# Os10g0397400, Os10g0397400 protein, Oryza sativa

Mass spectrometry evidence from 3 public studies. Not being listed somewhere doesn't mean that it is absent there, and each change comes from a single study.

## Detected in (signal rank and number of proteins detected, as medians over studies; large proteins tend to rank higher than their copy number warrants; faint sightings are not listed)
shoot [no. 510 of 4300 (1 study)]
shoot (Oryza sativa with Rhizoctonia solani) [no. 550 of 4300 (1 study)]
seedling [no. 1600 of 4200 (1 study)]
leaf [no. 4200 of 6200 (1 study)]

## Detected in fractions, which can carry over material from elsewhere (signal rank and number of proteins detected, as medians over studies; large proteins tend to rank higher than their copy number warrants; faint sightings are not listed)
shoot, extracellular vesicles [no. 680 of 3900 (1 study)]
shoot, extracellular vesicles (Oryza sativa with Rhizoctonia solani) [no. 640 of 3300 (1 study)]

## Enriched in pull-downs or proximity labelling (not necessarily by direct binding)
pull-downs from native extracts of 2-week-old rice seedlings; pull-down from GPX1-overexpressing line vs wild type: 3.4× (n=3)